## Rspry1, RING finger and SPRY domain-containing protein 1, Mus musculus [Q8BVR6]

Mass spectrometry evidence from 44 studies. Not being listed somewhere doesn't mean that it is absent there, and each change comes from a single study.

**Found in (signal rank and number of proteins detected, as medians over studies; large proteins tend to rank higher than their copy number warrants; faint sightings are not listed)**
* MIN6 cells [#3900 of 8300 (1 study)]
* GT1-7 cells [#2900 of 4200 (1 study)]
* embryonic stem cells [#4100 of 7200 (2 studies, 3800 to 4300)]
* cortical neurons [#3800 of 6200 (2 studies, 2900 to 4700)]
* liver [#4200 of 7500 (4 studies, 3300 to 7200)]
* cerebral cortex [#4300 of 7500 (2 studies, 3500 to 5200)]
* MutuDC cells [#4100 of 6400 (1 study)]
* hippocampus [#4200 of 6500 (3 studies, 4100 to 5100)]
* CD8+ T cells [#4300 of 6500 (1 study)]
* hepatoma cells [#4900 of 8600 (1 study)]
* bone marrow-derived macrophages [#4300 of 6100 (1 study)]
* spermatocytes [#4600 of 7000 (1 study)]
* hippocampal neurons [#4900 of 7300 (2 studies, 4600 to 5200)]
* fibroblasts [#5200 of 7900 (1 study)]
* thalamus [#5500 of 8800 (1 study)]
* B cells [#5100 of 7500 (1 study)]
* kidney [#5300 of 8200 (2 studies, 3700 to 7000)]
* thoracic aorta [#5400 of 7900 (1 study)]
* glomeruli [#6000 of 9700 (1 study)]
* spinal cord macrophages [#5700 of 8400 (1 study)]
* brain [#5700 of 8300 (5 studies, 4000 to 6400)]
* testis [#6200 of 9500 (2 studies, 5300 to 7100)]
* primary neurons [#6400 of 9200 (1 study)]

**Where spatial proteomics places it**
* plasma membrane [cortical neurons, E14TG2a cells]

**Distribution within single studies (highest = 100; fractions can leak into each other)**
* fractions of 4T1 cells: small extracellular vesicles 100, motile vesicles 46, large extracellular vesicles 32, 2800 g pellet 25, down to blebbisomes 18

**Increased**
* wild-type C. rodentium-attached cells (6 dpi) vs uninfected — EpCAM+ colonic epithelial cells sorted from distal colon of C57BL/6 mice — 1.6x (n=3)
* CRM12 C. rodentium-attached cells (6 dpi) vs uninfected — EpCAM+ colonic epithelial cells sorted from distal colon of C57BL/6 mice — 1.5x (n=3)
* Ndufs4 knockout vs non-targeting control — allograft tumors of mouse melanoma cells grown in C57BL/6 mice — 1.6x (n=4)

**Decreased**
* activated vs naive — primary B cells from mouse lymph nodes — 11x (n=3)
* CYLD-deficient vs wild-type, day 3 of reprogramming — mouse embryonic fibroblasts and early iPSC colonies during reprogramming with Yamanaka factors — quantified only in WT day 3 (n=3)
* CYLD-deficient vs wild-type, day 4 of reprogramming — mouse embryonic fibroblasts and early iPSC colonies during reprogramming with Yamanaka factors — quantified only in WT day 4 (n=3)
* 48 h of epiblast-like cell induction vs untreated — mouse embryonic stem cells (E14TG2a) differentiated towards epiblast-like cells — 1.6x (n=4)
* 72 h of epiblast-like cell induction vs untreated — mouse embryonic stem cells (E14TG2a) differentiated towards epiblast-like cells — 1.7x (n=4)
* round spermatids vs late diplotene spermatocytes — sorted male germ cells from mouse testis — 1.9x (n=3)
* 4 weeks vs 1 week of age — spleen of C57BL/6J mice — 1.5x (n=10)

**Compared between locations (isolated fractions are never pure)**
* MoVes vs small EVs — extracellular vesicles from mouse 4T1 breast cancer cells — 1.9x lower (n=3)

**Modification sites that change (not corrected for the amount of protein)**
* S50 phosphorylation (Q8BVR6): dexamethasone vs untreated, both unstimulated — mouse 3T3-L1 adipocytes differentiated in culture — 1.9x lower (n=4)
* Y497 phosphotyrosine (Q8BVR6): Fgfr2 lacking exon 18 vs full-length Fgfr2 — mouse NMuMG mammary epithelial cells stably expressing the indicated construct — 2.4x higher (n=3)